Title: Ghitm – Growth hormone-inducible transmembrane protein, Rattus norvegicus [Q5XIA8]

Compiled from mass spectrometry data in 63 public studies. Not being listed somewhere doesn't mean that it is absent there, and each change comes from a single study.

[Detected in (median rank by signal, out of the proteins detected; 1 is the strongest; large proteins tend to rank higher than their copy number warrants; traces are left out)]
* kidney tubules; rank 450 of 5900 (1 study)
* glomerulus; rank 500 of 6200 (1 study)
* spermatids; rank 700 of 4200 (1 study)
* bone marrow mesenchymal stromal cells; rank 1000 of 7300 (1 study)
* heart; rank 830 of 4100 (10 studies, middle half 550 to 1300)
* heart left ventricle; rank 750 of 3300 (4 studies, 500 to 1300)
* spermatocytes; rank 880 of 4300 (1 study)
* NR8383 cells; rank 1200 of 6000 (1 study)
* atrial cardiomyocytes; rank 1100 of 4400 (1 study)
* heart primordium; rank 1600 of 7200 (1 study)
* Sertoli cells; rank 1300 of 4400 (1 study)
* testis; rank 1100 of 3000 (4 studies, 820 to 2700)
* primitive heart tube; rank 1700 of 7100 (1 study)
* left ventricle; rank 1600 of 5400 (1 study)
* oligodendrocyte precursor cells; rank 1300 of 3400 (1 study)
* kidney; rank 1700 of 5100 (5 studies, 1100 to 3000)
* R28 cells; rank 1600 of 4200 (1 study)
* RCS cells; rank 1500 of 3400 (1 study)
* INS-1E cells; rank 2500 of 10000 (1 study)
* liver; rank 1600 of 3500 (8 studies, middle half 1300 to 2300)
* INS-1 832/13 cells; rank 1600 of 3200 (1 study)
* lateral septum; rank 1800 of 3800 (1 study)
* cardiomyocytes; rank 1900 of 4000 (3 studies, 640 to 2100)
* right ventricle; rank 2200 of 5300 (1 study)
* spinal cord; rank 2300 of 5500 (4 studies, 1100 to 4500)
* primary hepatocytes; rank 1500 of 2200 (1 study)
* prostate; rank 2000 of 3900 (1 study)
* cerebellum molecular layer; rank 2300 of 5100 (1 study)
* right atrium; rank 2500 of 5700 (1 study)
* cardiomyocyte-neuron co-culture; rank 1600 of 2500 (1 study)
* trigeminal ganglion; rank 2400 of 4800 (1 study)
* hippocampus; rank 3100 of 8000 (3 studies, 3100 to 4700)
* left atrium; rank 2700 of 5600 (1 study)
* brain; rank 3000 of 5500 (2 studies, 1800 to 4200)
* INS-1 cells; rank 2900 of 5000 (1 study)
* frontal cortex; rank 3300 of 6700 (1 study)
* cerebral cortex; rank 2700 of 3900 (1 study)
* medial amygdala; rank 3000 of 4500 (1 study)
* cerebellar white matter; rank 3100 of 4900 (1 study)
* cultured neuronal cells; rank 3500 of 6300 (1 study)
* neurointermediate lobe of pituitary; rank 4800 of 7400 (2 studies, 4600 to 5100)

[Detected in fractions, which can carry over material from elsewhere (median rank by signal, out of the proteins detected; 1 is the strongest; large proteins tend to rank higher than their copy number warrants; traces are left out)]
* spermatids, manchette; rank 150 of 1700 (1 study)
* INS-1E cells, nucleus; rank 1200 of 9300 (1 study)
* L6 myoblasts, membranes; rank 1000 of 6200 (1 study)
* INS-1E cells, membranes; rank 2100 of 9300 (1 study)

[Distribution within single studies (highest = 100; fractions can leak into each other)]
* testis 100, heart 100, brain 27, skeletal muscle 26, down to lung 8
* microvascular fragment spheroids 100, angiotumoroids 85, tumor cell spheroids 30
* fractions of INS-1E cells: nucleus 100, membranes 42, whole 33

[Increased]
* angiotumoroid (tumor cells plus microvascular fragments) vs tumor cell spheroid [angiotumoroids of primary rat breast tumor cells co-cultured with adipose-derived microvascular fragments in low-attachment culture vs spheroids of primary rat breast tumor cells grown in low-attachment culture]: 2.8× (n=4)
* 7-day myotubes vs undifferentiated myoblasts [membrane-enriched fraction of rat L6 myoblast cell line differentiated into myotubes]: 1.4× (n=3)
* iE-DAP (24 h) vs untreated [rat alveolar macrophage NR8383 cells]: 2.2× (n=4)

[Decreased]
* pregnancy (day 18 of gestation) vs non-pregnant [liver of adult female Wistar rats]: 4.1× (n=7)
* Tbx18 transduction vs GFP transduction [neonatal rat ventricular myocytes in culture]: 1.5× (n=5)

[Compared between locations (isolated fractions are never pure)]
* nucleus vs total lysate [Rattus norvegicus INS-1E cells]: 2.9× higher (n=3)
* left atrium vs left ventricle [heart tissue of rats]: 2.7× lower (n=3)
* lung vs kidney [Rattus norvegicus]: quantified only in kidney (n=4)
* skeletal muscle vs heart [Rattus norvegicus]: 3.2× lower (n=8, technical repeats)
* testis vs liver, both fresh frozen [Rattus norvegicus]: 3.2× higher (n=4)